# Cer 19:1;O2/26:0

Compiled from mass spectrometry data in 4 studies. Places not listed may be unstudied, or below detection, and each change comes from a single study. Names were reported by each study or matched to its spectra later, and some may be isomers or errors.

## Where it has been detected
- blood plasma (Mus musculus)  2 studies
- blood plasma (Homo sapiens)  1 study
- heart (Mus musculus)  1 study

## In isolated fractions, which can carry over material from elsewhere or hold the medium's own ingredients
- kidney cortex, mitochondria (Rattus norvegicus)  1 study